## Proteome of human A549 lung adenocarcinoma cells expressing wild-type KRAS (1 to 232 of 8144)

A549 is a widely used human lung adenocarcinoma cell line that naturally carries a mutant KRAS gene and an inactivating KEAP1 mutation. Here the cells express the wild-type version of KRAS used as a reference for the oncogenic G12 variants. Whole-cell proteins were measured by data-independent acquisition mass spectrometry.

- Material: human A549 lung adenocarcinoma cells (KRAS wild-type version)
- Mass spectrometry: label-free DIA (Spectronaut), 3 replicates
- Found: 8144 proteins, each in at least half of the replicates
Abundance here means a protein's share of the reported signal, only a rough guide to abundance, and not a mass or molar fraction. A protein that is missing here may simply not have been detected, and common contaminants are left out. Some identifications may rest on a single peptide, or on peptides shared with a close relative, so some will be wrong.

| gene name | protein name | abundance (%) |
| --- | --- | --- |
| ACTB | Actin, cytoplasmic 1 | 2.9 |
| GAPDH | Glyceraldehyde-3-phosphate dehydrogenase | 1.9 |
| PKM | Pyruvate kinase PKM | 1.3 |
| TUBA1B | Tubulin alpha-1B chain | 1.1 |
| ANXA2 | Annexin A2 | 1 |
| EEF1A1 | Elongation factor 1-alpha 1 | 0.96 |
| KRT8 | Keratin, type II cytoskeletal 8 | 0.85 |
| LDHA | L-lactate dehydrogenase A chain | 0.84 |
| TKT | Transketolase | 0.72 |
| HSP90AB1 | Heat shock protein HSP 90-beta | 0.69 |
| HSPA1A | Heat shock 70 kDa protein 1A | 0.61 |
| YWHAB | 14-3-3 protein beta/alpha | 0.53 |
| ANXA1 | Annexin A1 | 0.52 |
| LDHB | L-lactate dehydrogenase B chain | 0.52 |
| G6PD | Glucose-6-phosphate 1-dehydrogenase | 0.52 |
| FLNA | Filamin-A | 0.51 |
| TUBB4B | Tubulin beta-4B chain | 0.51 |
| KRT18 | Keratin, type I cytoskeletal 18 | 0.51 |
| ALDH2 | Aldehyde dehydrogenase, mitochondrial | 0.5 |
| SLC3A2 | Amino acid transporter heavy chain SLC3A2 | 0.47 |
| ACTG1 | Actin, cytoplasmic 2 | 0.44 |
| ENO1 | Alpha-enolase | 0.43 |
| PRDX1 | Peroxiredoxin-1 | 0.43 |
| NQO1 | NAD(P)H dehydrogenase [quinone] 1 | 0.43 |
| ACTN1 | Alpha-actinin-1 | 0.42 |
| HSPA8 | Heat shock cognate 71 kDa protein | 0.41 |
| RDX | Radixin | 0.39 |
| EEF2 | Elongation factor 2 | 0.39 |
| YWHAZ | 14-3-3 protein zeta/delta | 0.37 |
| ACLY | ATP-citrate synthase | 0.37 |
| HSP90AA1 | Heat shock protein HSP 90-alpha | 0.37 |
| HSPB1 | Heat shock protein beta-1 | 0.36 |
| YWHAE | 14-3-3 protein epsilon | 0.33 |
| AKR1B1 | Aldo-keto reductase family 1 member B1 | 0.32 |
| PGD | 6-phosphogluconate dehydrogenase, decarboxylating | 0.31 |
| TPM4 | Tropomyosin alpha-4 chain | 0.31 |
| RPS18 | Small ribosomal subunit protein uS13 | 0.3 |
| TUBB | Tubulin beta chain | 0.29 |
| VCP | Transitional endoplasmic reticulum ATPase | 0.29 |
| CFL1 | Cofilin-1 | 0.28 |
| HSPD1 | 60 kDa heat shock protein, mitochondrial | 0.28 |
| SLC25A5 | ADP/ATP translocase 2 | 0.28 |
| RAN | GTP-binding nuclear protein Ran | 0.28 |
| RPL27A | Large ribosomal subunit protein uL15 | 0.27 |
| RPS6 | Small ribosomal subunit protein eS6 | 0.27 |
| FLNB | Filamin-B | 0.25 |
| HSPA9 | Stress-70 protein, mitochondrial | 0.25 |
| TAGLN2 | Transgelin-2 | 0.25 |
| ALDH1A1 | Aldehyde dehydrogenase 1A1 | 0.24 |
| UGDH | UDP-glucose 6-dehydrogenase | 0.24 |
| EIF4A1 | Eukaryotic initiation factor 4A-I | 0.24 |
| PFN1 | Profilin-1 | 0.23 |
| HSP90B1 | Endoplasmin | 0.23 |
| AKR1B15 | Aldo-keto reductase family 1 member B15 | 0.23 |
| PPIA | Peptidyl-prolyl cis-trans isomerase A | 0.23 |
| RPSA | Small ribosomal subunit protein uS2 | 0.22 |
| H1-2 | Histone H1.2 | 0.22 |
| RPS25 | Small ribosomal subunit protein eS25 | 0.22 |
| ENO2 | Gamma-enolase | 0.22 |
| TALDO1 | Transaldolase | 0.21 |
| CALR | Calreticulin | 0.21 |
| ALDOA | Fructose-bisphosphate aldolase A | 0.21 |
| ANXA5 | Annexin A5 | 0.21 |
| TPI1 | Triosephosphate isomerase | 0.21 |
| PGK1 | Phosphoglycerate kinase 1 | 0.21 |
| EEF1G | Elongation factor 1-gamma | 0.21 |
| DSTN | Destrin | 0.21 |
| RPS3 | Small ribosomal subunit protein uS3 | 0.2 |
| RPS4X | Small ribosomal subunit protein eS4, X isoform | 0.2 |
| RPL4 | Large ribosomal subunit protein uL4 | 0.2 |
| EIF4A2 | Eukaryotic initiation factor 4A-II | 0.2 |
| ATP5F1A | ATP synthase F(1) complex subunit alpha, mitochondrial | 0.19 |
| CCT8 | T-complex protein 1 subunit theta | 0.19 |
| RACK1 | Small ribosomal subunit protein RACK1 | 0.19 |
| RPL7A | Large ribosomal subunit protein eL8 | 0.19 |
| RPS8 | Small ribosomal subunit protein eS8 | 0.19 |
| PRDX6 | Peroxiredoxin-6 | 0.18 |
| EEF1D | Elongation factor 1-delta | 0.18 |
| MDH1 | Malate dehydrogenase, cytoplasmic | 0.18 |
| NPM1 | Nucleophosmin | 0.18 |
| NCL | Nucleolin | 0.18 |
| YWHAQ | 14-3-3 protein theta | 0.18 |
| H2BC12 | Histone H2B type 1-K | 0.17 |
| RPL22 | Large ribosomal subunit protein eL22 | 0.17 |
| RPL13 | Large ribosomal subunit protein eL13 | 0.17 |
| KRT19 | Keratin, type I cytoskeletal 19 | 0.17 |
| ACTC1 | Actin, alpha cardiac muscle 1 | 0.17 |
| SLC25A3 | Solute carrier family 25 member 3 | 0.17 |
| RPS2 | Small ribosomal subunit protein uS5 | 0.17 |
| RPL14 | Large ribosomal subunit protein eL14 | 0.17 |
| S100A6 | Protein S100-A6 | 0.17 |
| CCT3 | T-complex protein 1 subunit gamma | 0.17 |
| ARHGEF11 | Rho guanine nucleotide exchange factor 11 | 0.17 |
| PFKP | ATP-dependent 6-phosphofructokinase, platelet type | 0.16 |
| PDIA6 | Protein disulfide-isomerase A6 | 0.16 |
| RAB1B | Ras-related protein Rab-1B | 0.16 |
| RPS5 | Small ribosomal subunit protein uS7 | 0.16 |
| ATP5F1B | ATP synthase F(1) complex subunit beta, mitochondrial | 0.16 |
| RTN4 | Reticulon-4 | 0.16 |
| CCT4 | T-complex protein 1 subunit delta | 0.16 |
| NME2 | Nucleoside diphosphate kinase B | 0.16 |
| MYH9 | Myosin-9 | 0.16 |
| CANX | Calnexin | 0.16 |
| RPS9 | Small ribosomal subunit protein uS4 | 0.15 |
| TXNRD1 | Thioredoxin reductase 1, cytoplasmic | 0.15 |
| RPS14 | Small ribosomal subunit protein uS11 | 0.15 |
| HSPA5 | Endoplasmic reticulum chaperone BiP | 0.15 |
| CLTC | Clathrin heavy chain 1 | 0.15 |
| AHNAK | Neuroblast differentiation-associated protein AHNAK | 0.15 |
| RPS16 | Small ribosomal subunit protein uS9 | 0.15 |
| RPL26 | Large ribosomal subunit protein uL24 | 0.15 |
| RPLP0 | Large ribosomal subunit protein uL10 | 0.15 |
| HNRNPK | Heterogeneous nuclear ribonucleoprotein K | 0.15 |
| GSTP1 | Glutathione S-transferase P | 0.15 |
| AHCY | Adenosylhomocysteinase | 0.15 |
| H2AC4 | Histone H2A type 1-B/E | 0.15 |
| RPS19 | Small ribosomal subunit protein eS19 | 0.15 |
| ANXA4 | Annexin A4 | 0.14 |
| RPS13 | Small ribosomal subunit protein uS15 | 0.14 |
| PTGES3 | Prostaglandin E synthase 3 | 0.14 |
| VIM | Vimentin | 0.14 |
| CALM1 | Calmodulin-1 | 0.14 |
| AKR1B10 | Aldo-keto reductase family 1 member B10 | 0.14 |
| KRT7 | Keratin, type II cytoskeletal 7 | 0.14 |
| RPL6 | Large ribosomal subunit protein eL6 | 0.14 |
| NAP1L1 | Nucleosome assembly protein 1-like 1 | 0.14 |
| RPS3A | Small ribosomal subunit protein eS1 | 0.14 |
| S100A11 | Protein S100-A11 | 0.13 |
| ACTN4 | Alpha-actinin-4 | 0.13 |
| UCHL1 | Ubiquitin carboxyl-terminal hydrolase isozyme L1 | 0.13 |
| MDH2 | Malate dehydrogenase, mitochondrial | 0.13 |
| KPNB1 | Importin subunit beta-1 | 0.13 |
| RPL13A | Large ribosomal subunit protein uL13 | 0.13 |
| PGAM1 | Phosphoglycerate mutase 1 | 0.12 |
| PCBP2 | Poly(rC)-binding protein 2 | 0.12 |
| PCBP1 | Poly(rC)-binding protein 1 | 0.12 |
| GPI | Glucose-6-phosphate isomerase | 0.12 |
| UPF2 | Regulator of nonsense transcripts 2 | 0.12 |
| ANP32A | Acidic leucine-rich nuclear phosphoprotein 32 family member A | 0.12 |
| SLC7A5 | Large neutral amino acids transporter small subunit 1 | 0.12 |
| PRMT1 | Protein arginine N-methyltransferase 1 | 0.12 |
| HNRNPU | Heterogeneous nuclear ribonucleoprotein U | 0.12 |
| PPIB | Peptidyl-prolyl cis-trans isomerase B | 0.12 |
| CLIC1 | Chloride intracellular channel protein 1 | 0.12 |
| GDI2 | Rab GDP dissociation inhibitor beta | 0.12 |
| RAB10 | Ras-related protein Rab-10 | 0.12 |
| MYL12B | Myosin regulatory light chain 12B | 0.12 |
| VDAC1 | Non-selective voltage-gated ion channel VDAC1 | 0.12 |
| PAICS | Bifunctional phosphoribosylaminoimidazole carboxylase/phosphoribosylaminoimidazole succinocarboxamide synthetase | 0.11 |
| RPL36 | Large ribosomal subunit protein eL36 | 0.11 |
| SLC39A7 | Zinc transporter SLC39A7 | 0.11 |
| C1QBP | Complement component 1 Q subcomponent-binding protein, mitochondrial | 0.11 |
| MSN | Moesin | 0.11 |
| PLS3 | Plastin-3 | 0.11 |
| PHB1 | Prohibitin 1 | 0.11 |
| ARF3 | ADP-ribosylation factor 3 | 0.11 |
| RPS7 | Small ribosomal subunit protein eS7 | 0.11 |
| RPS10 | Small ribosomal subunit protein eS10 | 0.11 |
| CCT2 | T-complex protein 1 subunit beta | 0.11 |
| RPL7 | Large ribosomal subunit protein uL30 | 0.11 |
| H4C1 | Histone H4 | 0.11 |
| AKR1C3 | Aldo-keto reductase family 1 member C3 | 0.11 |
| EIF5A | Eukaryotic translation initiation factor 5A-1 | 0.1 |
| RAB11B | Ras-related protein Rab-11B | 0.1 |
| RNH1 | Ribonuclease inhibitor | 0.1 |
| P4HB | Protein disulfide-isomerase | 0.1 |
| CLTCL1 | Clathrin heavy chain 2 | 0.1 |
| RPL18 | Large ribosomal subunit protein eL18 | 0.1 |
| RPN1 | Dolichyl-diphosphooligosaccharide--protein glycosyltransferase subunit 1 | 0.1 |
| PCNA | Proliferating cell nuclear antigen | 0.1 |
| RPL27 | Large ribosomal subunit protein eL27 | 0.1 |
| FASN | Fatty acid synthase | 0.1 |
| PABPC1 | Polyadenylate-binding protein 1 | 0.1 |
| DDX5 | Probable ATP-dependent RNA helicase DDX5 | 0.099 |
| RPL8 | Large ribosomal subunit protein uL2 | 0.098 |
| RPL10 | Large ribosomal subunit protein uL16 | 0.097 |
| GOT2 | Aspartate aminotransferase, mitochondrial | 0.097 |
| PA2G4 | Proliferation-associated protein 2G4 | 0.096 |
| PHB2 | Prohibitin-2 | 0.095 |
| TPM1 | Tropomyosin alpha-1 chain | 0.095 |
| GSR | Glutathione reductase, mitochondrial | 0.095 |
| APEX1 | DNA repair nuclease/redox regulator APEX1 | 0.095 |
| STIP1 | Stress-induced-phosphoprotein 1 | 0.095 |
| PYGB | Glycogen phosphorylase, brain form | 0.093 |
| RAB5A | Ras-related protein Rab-5A | 0.092 |
| RPS15A | Small ribosomal subunit protein uS8 | 0.092 |
| ATP2A2 | Sarcoplasmic/endoplasmic reticulum calcium ATPase 2 | 0.091 |
| MGST1 | Microsomal glutathione S-transferase 1 | 0.091 |
| HSPA4 | Heat shock 70 kDa protein 4 | 0.091 |
| PTGR1 | Prostaglandin reductase 1 | 0.091 |
| LRRC59 | Leucine-rich repeat-containing protein 59 | 0.09 |
| EFTUD2 | 116 kDa U5 small nuclear ribonucleoprotein component | 0.09 |
| LRPPRC | Leucine-rich PPR motif-containing protein, mitochondrial | 0.09 |
| DDX39B | Spliceosome RNA helicase DDX39B | 0.09 |
| RAC1 | Ras-related C3 botulinum toxin substrate 1 | 0.089 |
| RPL3 | Large ribosomal subunit protein uL3 | 0.089 |
| RPL23 | Large ribosomal subunit protein uL14 | 0.089 |
| NACA |  | 0.088 |
| CAPN2 | Calpain-2 catalytic subunit | 0.088 |
| RPL15 | Large ribosomal subunit protein eL15 | 0.088 |
| RPL12 | Large ribosomal subunit protein uL11 | 0.087 |
| RPL23A | Large ribosomal subunit protein uL23 | 0.087 |
| PDIA4 | Protein disulfide-isomerase A4 | 0.084 |
| RPL31 | Large ribosomal subunit protein eL31 | 0.084 |
| CPS1 | Carbamoyl-phosphate synthase [ammonia], mitochondrial | 0.083 |
| RPL11 | Large ribosomal subunit protein uL5 | 0.083 |
| SET | Protein SET | 0.082 |
| HNRNPA1 | Heterogeneous nuclear ribonucleoprotein A1 | 0.081 |
| RPL19 | Large ribosomal subunit protein eL19 | 0.081 |
| HNRNPH1 | Heterogeneous nuclear ribonucleoprotein H | 0.081 |
| PDIA3 | Protein disulfide-isomerase A3 | 0.081 |
| CCT7 | T-complex protein 1 subunit eta | 0.081 |
| MTHFD1 | C-1-tetrahydrofolate synthase, cytoplasmic | 0.081 |
| ITGB1 | Integrin beta-1 | 0.081 |
| TFRC | Transferrin receptor protein 1 | 0.08 |
| DPYSL2 | Dihydropyrimidinase-related protein 2 | 0.08 |
| PLEC | Plectin | 0.08 |
| RPL35 | Large ribosomal subunit protein uL29 | 0.08 |
| RPLP2 | Large ribosomal subunit protein P2 | 0.079 |
| UBA1 | Ubiquitin-like modifier-activating enzyme 1 | 0.079 |
| RPS27A | Ubiquitin-ribosomal protein eS31 fusion protein | 0.079 |
| PYGM | Glycogen phosphorylase, muscle form | 0.079 |
| MAT2A | S-adenosylmethionine synthase isoform type-2 | 0.079 |
| RPS26 | Small ribosomal subunit protein eS26 | 0.079 |
| CDC42 | Cell division control protein 42 homolog | 0.078 |
| PRDX3 | Thioredoxin-dependent peroxide reductase, mitochondrial | 0.078 |
| EIF3A | Eukaryotic translation initiation factor 3 subunit A | 0.078 |
| AKR1C2 | Aldo-keto reductase family 1 member C2 | 0.078 |
| RPL17 | Large ribosomal subunit protein uL22 | 0.078 |
| COX4I1 | Cytochrome c oxidase subunit 4 isoform 1, mitochondrial | 0.078 |
| YWHAG | 14-3-3 protein gamma | 0.077 |
| IPO7 | Importin-7 | 0.077 |

Besides cytoskeletal and glycolytic proteins, the most abundant rows include NQO1, AKR1B1, ALDH1A1, G6PD, TKT and PGD. These are targets of the NRF2 antioxidant program, which is constitutively active in A549 because of its KEAP1 mutation. The epithelial keratins 8 and 18 are also prominent.